**Rattus norvegicus Focad – Focadhesin [F1LU27]**

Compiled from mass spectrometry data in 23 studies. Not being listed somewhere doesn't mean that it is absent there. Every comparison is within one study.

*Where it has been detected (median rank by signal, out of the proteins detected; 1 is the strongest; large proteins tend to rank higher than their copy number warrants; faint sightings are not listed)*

• trigeminal ganglion — no. 960 of 4800 (1 study)
• submandibular gland — no. 1500 of 4700 (1 study)
• spermatids — no. 1800 of 4200 (1 study)
• RCS cells — no. 1600 of 3400 (1 study)
• spermatocytes — no. 1900 of 4300 (1 study)
• INS-1E cells — no. 2900 of 10000 (1 study)
• heart primordium — no. 2600 of 7200 (1 study)
• spinal cord — no. 2600 of 6900 (2 studies, 2400 to 2900)
• prostate — no. 2200 of 3900 (1 study)
• primitive heart tube — no. 3000 of 7100 (1 study)
• liver — no. 2400 of 4100 (5 studies, 400 to 3000)
• frontal cortex — no. 3100 of 6700 (1 study)
• heart — no. 3200 of 6400 (3 studies, 3100 to 4000)
• cardiomyocytes — no. 3000 of 5500 (1 study)
• Sertoli cells — no. 3000 of 4400 (1 study)
• hippocampus — no. 4400 of 8500 (2 studies)
• neurointermediate lobe of pituitary — no. 4300 of 7400 (2 studies, 4200 to 4400)
• kidney — no. 4700 of 7600 (2 studies, 4200 to 5300)

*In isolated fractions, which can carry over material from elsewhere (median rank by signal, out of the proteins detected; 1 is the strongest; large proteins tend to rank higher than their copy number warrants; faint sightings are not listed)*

• INS-1E cells, membranes — no. 1800 of 9300 (1 study)

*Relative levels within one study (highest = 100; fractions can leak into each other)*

• fractions of INS-1E cells: membranes 100, whole 55, cytoplasm 51, nucleus 33

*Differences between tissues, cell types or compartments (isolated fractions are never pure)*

• nucleus vs total lysate — Rattus norvegicus INS-1E cells — 1.8x lower (n=3)